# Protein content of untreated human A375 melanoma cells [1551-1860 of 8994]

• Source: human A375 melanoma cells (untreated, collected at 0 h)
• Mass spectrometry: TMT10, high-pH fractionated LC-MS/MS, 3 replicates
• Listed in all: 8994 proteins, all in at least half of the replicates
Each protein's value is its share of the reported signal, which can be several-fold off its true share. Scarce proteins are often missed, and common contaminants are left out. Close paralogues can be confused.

KNL1 (Outer kinetochore KNL1 complex subunit KNL1): 0.014%; CAPG (Macrophage-capping protein): 0.014%; ECE1 (Endothelin-converting enzyme 1): 0.014%; EFL1 (Elongation factor-like GTPase 1): 0.014%; INTS1 (Integrator complex subunit 1): 0.014%; PAPSS2 (Bifunctional 3'-phosphoadenosine 5'-phosphosulfate synthase 2): 0.014%; LUC7L2 (Putative RNA-binding protein Luc7-like 2): 0.014%; SURF6 (Surfeit locus protein 6): 0.014%; SLC2A1 (Solute carrier family 2, facilitated glucose transporter member 1): 0.014%; BAG2 (BAG family molecular chaperone regulator 2): 0.014%; PRKAR2A (cAMP-dependent protein kinase type II-alpha regulatory subunit): 0.014%; TEX10 (Testis-expressed protein 10): 0.014%; RAC1/RAC3 (Ras-related C3 botulinum toxin substrate 1): 0.014%; PNO1 (RNA-binding protein PNO1): 0.014%; LARP4B (La-related protein 4B): 0.014%; PGP (Glycerol-3-phosphate phosphatase): 0.014%; CC2D1A (Coiled-coil and C2 domain-containing protein 1A): 0.014%; CYRIB (CYFIP-related Rac1 interactor B): 0.014%; MAGED2 (Melanoma-associated antigen D2): 0.014%; YKT6 (Synaptobrevin homolog YKT6): 0.014%; VPS26A (Vacuolar protein sorting-associated protein 26A): 0.014%; ITGA3 (Integrin alpha-3): 0.014%; RFC2 (Replication factor C subunit 2): 0.014%; PWP1 (Periodic tryptophan protein 1 homolog): 0.014%.
MTHFD2 (Bifunctional methylenetetrahydrofolate dehydrogenase/cyclohydrolase, mitochondrial): 0.014%; RNMT (mRNA cap guanine-N(7) methyltransferase): 0.014%; MAPK8IP3 (C-Jun-amino-terminal kinase-interacting protein 3): 0.014%; EDC3 (Enhancer of mRNA-decapping protein 3): 0.014%; ACY1 (Aminoacylase-1): 0.014%; FKBP5 (Peptidyl-prolyl cis-trans isomerase FKBP5): 0.014%; PGLS (6-phosphogluconolactonase): 0.014%; CEP350 (Centrosome-associated protein 350): 0.014%; KDM1A (Lysine-specific histone demethylase 1A): 0.014%; MED1 (Mediator of RNA polymerase II transcription subunit 1): 0.014%; LACTB2 (Endoribonuclease LACTB2): 0.014%; SPEN (Msx2-interacting protein): 0.014%; DHX37 (Probable ATP-dependent RNA helicase DHX37): 0.014%; PRRC1 (Protein PRRC1): 0.014%; MGA (MAX gene-associated protein): 0.014%; UTP18 (U3 small nucleolar RNA-associated protein 18 homolog): 0.014%; RPRD1B (Regulation of nuclear pre-mRNA domain-containing protein 1B): 0.014%; GDA (Guanine deaminase): 0.014%; RAB1A (Ras-related protein Rab-1A): 0.014%; SRSF4 (Serine/arginine-rich splicing factor 4): 0.014%; CHAF1A (Chromatin assembly factor 1 subunit A): 0.014%; DDX41 (Probable ATP-dependent RNA helicase DDX41): 0.014%; PMM2 (Phosphomannomutase 2): 0.014%; CDC42BPA (Serine/threonine-protein kinase MRCK alpha): 0.013%.
SPART (Spartin): 0.013%; SFMBT1 (Scm-like with four MBT domains protein 1): 0.013%; PPM1F (Protein phosphatase 1F): 0.013%; OPA1 (Dynamin-like GTPase OPA1, mitochondrial): 0.013%; MBD3 (Methyl-CpG-binding domain protein 3): 0.013%; TSG101 (Tumor susceptibility gene 101 protein): 0.013%; ATP1B1 (Sodium/potassium-transporting ATPase subunit beta-1): 0.013%; UBASH3B (Ubiquitin-associated and SH3 domain-containing protein B): 0.013%; ANKRD17 (Ankyrin repeat domain-containing protein 17): 0.013%; QSOX2 (Sulfhydryl oxidase 2): 0.013%; RTCA (RNA 3'-terminal phosphate cyclase): 0.013%; NFKB1 (Nuclear factor NF-kappa-B p105 subunit): 0.013%; C1QBP (Complement component 1 Q subcomponent-binding protein, mitochondrial): 0.013%; GRIPAP1 (GRIP1-associated protein 1): 0.013%; MRE11 (Double-strand break repair protein MRE11): 0.013%; ZNF326 (DBIRD complex subunit ZNF326): 0.013%; FIS1 (Mitochondrial fission 1 protein): 0.013%; PPWD1 (Peptidylprolyl isomerase domain and WD repeat-containing protein 1): 0.013%; BRD4 (Bromodomain-containing protein 4): 0.013%; CAT (Catalase): 0.013%; THYN1 (Thymocyte nuclear protein 1): 0.013%; HMCN1 (Hemicentin-1): 0.013%; HEXD (Hexosaminidase D): 0.013%; ENY2 (Transcription and mRNA export factor ENY2): 0.013%.
RRP1 (Ribosomal RNA processing protein 1 homolog A): 0.013%; HSD17B10 (3-hydroxyacyl-CoA dehydrogenase type-2): 0.013%; SMNDC1 (Survival of motor neuron-related-splicing factor 30): 0.013%; OXCT1 (Succinyl-CoA:3-ketoacid coenzyme A transferase 1, mitochondrial): 0.013%; GOLM1 (Golgi membrane protein 1): 0.013%; OSBP (Oxysterol-binding protein 1): 0.013%; COX6C (Cytochrome c oxidase subunit 6C): 0.013%; ANAPC7 (Anaphase-promoting complex subunit 7): 0.013%; MAP2K3 (Dual specificity mitogen-activated protein kinase kinase 3): 0.013%; IQGAP3 (Ras GTPase-activating-like protein IQGAP3): 0.013%; SKIC8 (Superkiller complex protein 8): 0.013%; MRPL3 (Large ribosomal subunit protein uL3m): 0.013%; EWSR1 (RNA-binding protein EWS): 0.013%; SIN3A (Paired amphipathic helix protein Sin3a): 0.013%; UFC1 (Ubiquitin-fold modifier-conjugating enzyme 1): 0.013%; IL13RA2 (Interleukin-13 receptor subunit alpha-2): 0.013%; HACD3 (Very-long-chain (3R)-3-hydroxyacyl-CoA dehydratase 3): 0.013%; HNRNPH3 (Heterogeneous nuclear ribonucleoprotein H3): 0.013%; GAK (Cyclin-G-associated kinase): 0.013%; AIMP2 (Aminoacyl tRNA synthase complex-interacting multifunctional protein 2): 0.013%; PAK1IP1 (p21-activated protein kinase-interacting protein 1): 0.013%; SNRPG/SNRPGP15 (Small nuclear ribonucleoprotein G): 0.013%; POLR3B (DNA-directed RNA polymerase III subunit RPC2): 0.013%; RCL1 (RNA 3'-terminal phosphate cyclase-like protein): 0.013%.
PCBP2 (Poly(rC)-binding protein 2): 0.013%; TSFM (Elongation factor Ts, mitochondrial): 0.013%; CDC23 (Cell division cycle protein 23 homolog): 0.013%; LGALS3 (Galectin-3): 0.013%; TTC27 (Tetratricopeptide repeat protein 27): 0.013%; ZC3H11A (Zinc finger CCCH domain-containing protein 11A): 0.013%; PELP1 (Proline-, glutamic acid- and leucine-rich protein 1): 0.013%; PPIE (Peptidyl-prolyl cis-trans isomerase E): 0.013%; GAR1 (H/ACA ribonucleoprotein complex subunit 1): 0.013%; FRYL (Protein furry homolog-like): 0.013%; PPP2R2A (Serine/threonine-protein phosphatase 2A 55 kDa regulatory subunit B alpha isoform): 0.013%; UBR7 (Putative E3 ubiquitin-protein ligase UBR7): 0.013%; GNB2 (Guanine nucleotide-binding protein G(I)/G(S)/G(T) subunit beta-2): 0.013%; PICALM (Phosphatidylinositol-binding clathrin assembly protein): 0.013%; FDPS (Farnesyl pyrophosphate synthase): 0.013%; MMS19 (MMS19 nucleotide excision repair protein homolog): 0.013%; UCK2 (Uridine-cytidine kinase 2): 0.013%; POR (NADPH--cytochrome P450 reductase): 0.013%; RNF114 (E3 ubiquitin-protein ligase RNF114): 0.013%; CDC27 (Cell division cycle protein 27 homolog): 0.013%; NSDHL (Sterol-4-alpha-carboxylate 3-dehydrogenase, decarboxylating): 0.013%; SRP9 (Signal recognition particle 9 kDa protein): 0.013%; MAD2L1 (Mitotic spindle assembly checkpoint protein MAD2A): 0.013%; CUL5 (Cullin-5): 0.013%.
SAFB2 (Scaffold attachment factor B2): 0.013%; C9orf78 (Splicing factor C9orf78): 0.013%; FLNC (Filamin-C): 0.013%; IKBIP (Inhibitor of nuclear factor kappa-B kinase-interacting protein): 0.013%; NCDN (Neurochondrin): 0.013%; NDUFA8 (NADH dehydrogenase [ubiquinone] 1 alpha subcomplex subunit 8): 0.013%; BUD31 (Protein BUD31 homolog): 0.013%; CAMK2D (Calcium/calmodulin-dependent protein kinase type II subunit delta): 0.013%; RABEP1 (Rab GTPase-binding effector protein 1): 0.013%; RPS6KA1 (Ribosomal protein S6 kinase alpha-1): 0.013%; CLASP2 (CLIP-associating protein 2): 0.013%; CD2AP (CD2-associated protein): 0.013%; PHPT1 (14 kDa phosphohistidine phosphatase): 0.013%; KMT2A (Histone-lysine N-methyltransferase 2A): 0.013%; AKAP8L (A-kinase anchor protein 8-like): 0.013%; EML4 (Echinoderm microtubule-associated protein-like 4): 0.013%; PIR (Pirin): 0.013%; TFIP11 (Tuftelin-interacting protein 11): 0.013%; SRSF9 (Serine/arginine-rich splicing factor 9): 0.013%; ERLIN1 (Erlin-1): 0.013%; BAG6 (Large proline-rich protein BAG6): 0.013%; SYNE2 (Nesprin-2): 0.013%; ATP6V1E1 (V-type proton ATPase subunit E 1): 0.013%; ABCF3 (ATP-binding cassette sub-family F member 3): 0.013%.
MLH1 (DNA mismatch repair protein Mlh1): 0.013%; MLKL (Mixed lineage kinase domain-like protein): 0.013%; ACP1 (Low molecular weight phosphotyrosine protein phosphatase): 0.013%; RAB18 (Ras-related protein Rab-18): 0.013%; UBE2T (Ubiquitin-conjugating enzyme E2 T): 0.013%; CWF19L1 (CWF19-like protein 1): 0.013%; PML (Protein PML): 0.013%; PDLIM1 (PDZ and LIM domain protein 1): 0.013%; TMEM43 (Transmembrane protein 43): 0.013%; DDX49 (Probable ATP-dependent RNA helicase DDX49): 0.013%; EPS15 (Epidermal growth factor receptor substrate 15): 0.013%; POLR2E (DNA-directed RNA polymerases I, II, and III subunit RPABC1): 0.013%; AASDHPPT (L-aminoadipate-semialdehyde dehydrogenase-phosphopantetheinyl transferase): 0.013%; CBX5 (Chromobox protein homolog 5): 0.013%; RSF1 (Remodeling and spacing factor 1): 0.013%; USP15 (Ubiquitin carboxyl-terminal hydrolase 15): 0.013%; RAB5C (Ras-related protein Rab-5C): 0.013%; NUP54 (Nucleoporin p54): 0.013%; WDR46 (WD repeat-containing protein 46): 0.013%; SMN1 (Survival motor neuron protein): 0.013%; RPS27 (Small ribosomal subunit protein eS27): 0.013%; PSMB4 (Proteasome subunit beta type-4): 0.013%; ACSL4 (Long-chain-fatty-acid--CoA ligase 4): 0.013%; PFKL (ATP-dependent 6-phosphofructokinase, liver type): 0.013%.
RBM27 (RNA-binding protein 27): 0.013%; STRBP (Spermatid perinuclear RNA-binding protein): 0.013%; SNRPF (Small nuclear ribonucleoprotein F): 0.013%; NAE1 (NEDD8-activating enzyme E1 regulatory subunit): 0.012%; NUP37 (Nucleoporin Nup37): 0.012%; REXO2 (Oligoribonuclease, mitochondrial): 0.012%; BCAS2 (Pre-mRNA-splicing factor SPF27): 0.012%; MED12 (Mediator of RNA polymerase II transcription subunit 12): 0.012%; PMPCA (Mitochondrial-processing peptidase subunit alpha): 0.012%; KPNA3 (Importin subunit alpha-4): 0.012%; OSBPL8 (Oxysterol-binding protein-related protein 8): 0.012%; TERF2IP (Telomeric repeat-binding factor 2-interacting protein 1): 0.012%; MTCH2 (Mitochondrial carrier homolog 2): 0.012%; PIK3R4 (Phosphoinositide 3-kinase regulatory subunit 4): 0.012%; VPS29 (Vacuolar protein sorting-associated protein 29): 0.012%; NAXE (NAD(P)H-hydrate epimerase): 0.012%; YTHDF2 (YTH domain-containing family protein 2): 0.012%; MCCC2 (Methylcrotonoyl-CoA carboxylase beta chain, mitochondrial): 0.012%; DDX50 (ATP-dependent RNA helicase DDX50): 0.012%; PCLAF (PCNA-associated factor): 0.012%; RAI14 (Ankycorbin): 0.012%; FAF2 (FAS-associated factor 2): 0.012%; RMDN3 (Regulator of microtubule dynamics protein 3): 0.012%; LGALS3BP (Galectin-3-binding protein): 0.012%.
ATXN10 (Ataxin-10): 0.012%; PLCB3 (1-phosphatidylinositol 4,5-bisphosphate phosphodiesterase beta-3): 0.012%; UBLCP1 (Ubiquitin-like domain-containing CTD phosphatase 1): 0.012%; PPP1R18 (Phostensin): 0.012%; CNPY2 (Canopy FGF signaling regulator 2): 0.012%; AIP (AH receptor-interacting protein): 0.012%; CRTAP (Cartilage-associated protein): 0.012%; NIFK (MKI67 FHA domain-interacting nucleolar phosphoprotein): 0.012%; ARPC3 (Actin-related protein 2/3 complex subunit 3): 0.012%; DDT/DDTL (D-dopachrome decarboxylase): 0.012%; TBC1D4 (TBC1 domain family member 4): 0.012%; GDI1 (Rab GDP dissociation inhibitor alpha): 0.012%; TK1 (Thymidine kinase, cytosolic): 0.012%; NFXL1 (NF-X1-type zinc finger protein NFXL1): 0.012%; NHLRC2 (NHL repeat-containing protein 2): 0.012%; NDUFV1 (NADH dehydrogenase [ubiquinone] flavoprotein 1, mitochondrial): 0.012%; STRN (Striatin): 0.012%; XRCC1 (DNA repair protein XRCC1): 0.012%; NOC4L (Nucleolar complex protein 4 homolog): 0.012%; SCYL1 (N-terminal kinase-like protein): 0.012%; PRPSAP1 (Phosphoribosyl pyrophosphate synthase-associated protein 1): 0.012%; UBA3 (NEDD8-activating enzyme E1 catalytic subunit): 0.012%; REEP5 (Receptor expression-enhancing protein 5): 0.012%; ACOT9 (Acyl-coenzyme A thioesterase 9, mitochondrial): 0.012%.
OGDH (2-oxoglutarate dehydrogenase complex component E1): 0.012%; SLC12A2 (Solute carrier family 12 member 2): 0.012%; SMG1 (Serine/threonine-protein kinase SMG1): 0.012%; CPSF2 (Cleavage and polyadenylation specificity factor subunit 2): 0.012%; ENSA (Alpha-endosulfine): 0.012%; VAT1 (Synaptic vesicle membrane protein VAT-1 homolog): 0.012%; PRC1 (Protein regulator of cytokinesis 1): 0.012%; YBX3 (Y-box-binding protein 3): 0.012%; RBM34 (RNA-binding protein 34): 0.012%; PPIL4 (Peptidyl-prolyl cis-trans isomerase-like 4): 0.012%; AKR1A1 (Aldo-keto reductase family 1 member A1): 0.012%; DCAF1 (DDB1- and CUL4-associated factor 1): 0.012%; VAV2 (Guanine nucleotide exchange factor VAV2): 0.012%; ANAPC1 (Anaphase-promoting complex subunit 1): 0.012%; SPCS2 (Signal peptidase complex subunit 2): 0.012%; CUX1 (Homeobox protein cut-like 1): 0.012%; ME1 (NADP-dependent malic enzyme): 0.012%; COPE (Coatomer subunit epsilon): 0.012%; SMAP (Small acidic protein): 0.012%; METTL13 (eEF1A lysine and N-terminal methyltransferase): 0.012%; CPT2 (Carnitine O-palmitoyltransferase 2, mitochondrial): 0.012%; PBDC1 (Protein PBDC1): 0.012%; BAZ1A (Bromodomain adjacent to zinc finger domain protein 1A): 0.012%; FERMT2 (Fermitin family homolog 2): 0.012%.
QKI (KH domain-containing RNA-binding protein QKI): 0.012%; SLC4A1AP (Kanadaptin): 0.012%; POGZ (Pogo transposable element with ZNF domain): 0.012%; RABL6 (Rab-like protein 6): 0.012%; BROX (BRO1 domain-containing protein BROX): 0.012%; BAIAP2L1 (BAR/IMD domain-containing adapter protein 2-like 1): 0.012%; PMPCB (Mitochondrial-processing peptidase subunit beta): 0.012%; CNDP2 (Cytosolic non-specific dipeptidase): 0.012%; ACAD9 (Complex I assembly factor ACAD9, mitochondrial): 0.012%; FHL2: 0.012%; RAB6A (Ras-related protein Rab-6A): 0.012%; HMGCS1 (Hydroxymethylglutaryl-CoA synthase, cytoplasmic): 0.012%; HSPA4L (Heat shock 70 kDa protein 4L): 0.012%; PHF6 (PHD finger protein 6): 0.012%; MYO6 (Unconventional myosin-VI): 0.012%; EXOC1 (Exocyst complex component 1): 0.012%; ERGIC3 (Endoplasmic reticulum-Golgi intermediate compartment protein 3): 0.012%; PSME2 (Proteasome activator complex subunit 2): 0.012%; PLOD1 (Procollagen-lysine,2-oxoglutarate 5-dioxygenase 1): 0.012%; DBNL (Drebrin-like protein): 0.012%; FAF1 (FAS-associated factor 1): 0.012%; AK1 (Adenylate kinase isoenzyme 1): 0.012%; SRRM1 (Serine/arginine repetitive matrix protein 1): 0.012%; PKN2 (Serine/threonine-protein kinase N2): 0.012%.
SNX27 (Sorting nexin-27): 0.012%; THOC3 (THO complex subunit 3): 0.012%; SERPINB1 (Leukocyte elastase inhibitor): 0.012%; TNS3 (Tensin-3): 0.012%; DFFA (DNA fragmentation factor subunit alpha): 0.012%; MTA1 (Metastasis-associated protein MTA1): 0.012%; ANXA4 (Annexin A4): 0.012%; UBE4A (Ubiquitin conjugation factor E4 A): 0.012%; GRWD1 (Glutamate-rich WD repeat-containing protein 1): 0.012%; SUCLA2 (Succinate--CoA ligase [ADP-forming] subunit beta, mitochondrial): 0.012%; FMR1 (Fragile X messenger ribonucleoprotein 1): 0.012%; GPHN (Gephyrin): 0.012%; SPARC (SPARC): 0.012%; ROCK1 (Rho-associated protein kinase 1): 0.012%; QDPR (Dihydropteridine reductase): 0.012%; NDUFS2 (NADH dehydrogenase [ubiquinone] iron-sulfur protein 2, mitochondrial): 0.012%; MAP4K4 (Mitogen-activated protein kinase kinase kinase kinase 4): 0.012%; VPS13C (Intermembrane lipid transfer protein VPS13C): 0.012%; DNAAF5 (Dynein axonemal assembly factor 5): 0.012%; RFC3 (Replication factor C subunit 3): 0.012%; DLGAP5 (Disks large-associated protein 5): 0.012%; RBM19 (Probable RNA-binding protein 19): 0.012%; UGDH (UDP-glucose 6-dehydrogenase): 0.012%; PSAP (Prosaposin): 0.012%.
DCPS (m7GpppX diphosphatase): 0.012%; ACAT2 (Acetyl-CoA acetyltransferase, cytosolic): 0.012%; ARPC5L (Actin-related protein 2/3 complex subunit 5-like protein): 0.012%; TACC3 (Transforming acidic coiled-coil-containing protein 3): 0.012%; SRPK1 (SRSF protein kinase 1): 0.012%; MRPS27 (Small ribosomal subunit protein mS27): 0.012%; KIAA1217 (Sickle tail protein homolog): 0.012%; HSPA14 (Heat shock 70 kDa protein 14): 0.012%; DNAJB6 (DnaJ homolog subfamily B member 6): 0.012%; NCAM1 (Neural cell adhesion molecule 1): 0.012%; CDKN2AIP (CDKN2A-interacting protein): 0.012%; PHLDB2 (Pleckstrin homology-like domain family B member 2): 0.012%; PAF1 (RNA polymerase II-associated factor 1 homolog): 0.012%; GIT1 (ARF GTPase-activating protein GIT1): 0.012%; PALM2AKAP2 (PALM2-AKAP2 fusion protein): 0.012%; MAP1S (Microtubule-associated protein 1S): 0.012%; ADI1 (Acireductone dioxygenase): 0.012%; GYG1 (Glycogenin-1): 0.012%; ASH2L (Set1/Ash2 histone methyltransferase complex subunit ASH2): 0.012%; SETD3 (Actin-histidine N-methyltransferase): 0.012%; USP19 (Ubiquitin carboxyl-terminal hydrolase 19): 0.012%; ECD (Protein ecdysoneless homolog): 0.012%.